Arabidopsis thaliana Indole-3-glycerol phosphate synthase, chloroplastic (IGPS)

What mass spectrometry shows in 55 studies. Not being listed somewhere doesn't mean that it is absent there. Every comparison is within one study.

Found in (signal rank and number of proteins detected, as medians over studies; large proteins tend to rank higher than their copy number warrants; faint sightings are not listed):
leaf epidermis [rank 450 of 3700 (1 study)]
leaf epidermis (Arabidopsis thaliana with Fusarium graminearum) [rank 630 of 3600 (1 study)]
root [rank 930 of 5700 (6 studies, 420 to 1500)]
cell suspension culture [rank 870 of 4800 (1 study)]
cultured cells [rank 940 of 3500 (3 studies, 150 to 1600)]
whole plant [rank 1300 of 4600 (5 studies, 920 to 5200)]
rosette [rank 1200 of 3800 (3 studies, 910 to 1200)]
shoot [rank 1400 of 4400 (5 studies, 410 to 2100)]
seedling [rank 1500 of 4200 (18 studies, middle half 1300 to 1700)]
seedling (Arabidopsis thaliana with Actinacidiphila cocklensis) [rank 1100 of 2400 (1 study)]
seed [rank 2100 of 7800 (1 study)]
leaf [rank 1300 of 2900 (10 studies, middle half 1100 to 1600)]
seedling (Arabidopsis thaliana with Actinacidiphila bryophytorum) [rank 1300 of 2400 (1 study)]
dry seed [rank 1800 of 2800 (1 study)]

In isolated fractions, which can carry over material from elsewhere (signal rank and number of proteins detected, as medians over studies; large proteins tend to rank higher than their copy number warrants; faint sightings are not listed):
leaf, chloroplasts [rank 300 of 1400 (1 study)]
cell suspension culture, soluble fraction [rank 710 of 6000 (1 study)]

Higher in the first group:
rosette leaves of hydroponically grown Arabidopsis thaliana Col-0 plants; simultaneous copper and iron deficiency vs control: 1.5× (n=4)
leaves of Arabidopsis thaliana; amiNAA10 knockdown vs wild type: 1.7× (n=3)
leaves of 28-day-old Arabidopsis thaliana plants; pNHP1 line vs wild type: 1.6× (n=3)
leaves of 28-day-old Arabidopsis thaliana plants; pNHP2 line vs wild type: 1.8× (n=3)
seedlings of Arabidopsis thaliana Col-0; clpc1 mutant vs wild type: 1.6× (n=3)
seedlings of Arabidopsis thaliana Col-0; gun1-101 clpc1 double mutant (20 days) vs wild type (11 days): 1.6× (n=3)
10-day-old Arabidopsis thaliana Col-0 seedlings grown in liquid culture; flg22 (3 h) vs untreated: 1.6× (n=4)
10-day-old Arabidopsis thaliana Col-0 seedlings grown in liquid culture; flg22 (16 h) vs untreated: 2.5× (n=4)
seedlings of Arabidopsis thaliana Col-0; 150 mM NaCl for 2 days vs untreated, in Col-0: 2.5× (n=3)
12-day-old Arabidopsis thaliana seedlings; snap33-1 mutant vs wild type: 1.9× (n=3)
whole Arabidopsis thaliana plants; var1-1 mutant vs wild type, under cold stress at 12 °C: 2.8× (n=3)
Arabidopsis thaliana Col-0 plants; nitrogen starvation vs control with nitrogen: 1.6× (n=4)
Arabidopsis thaliana plants; nitrogen starvation vs control with nitrogen, in atg5 knockout: 1.6× (n=4)
Arabidopsis thaliana plants; nitrogen starvation vs control with nitrogen, in atg8 nine-gene mutant: 1.6× (n=4)

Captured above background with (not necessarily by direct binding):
streptavidin pull-downs of biotinylated proteins from Arabidopsis thaliana seedlings; Turbo-FMT pull-down vs Turbo-YFP pull-down: 13× (n=3)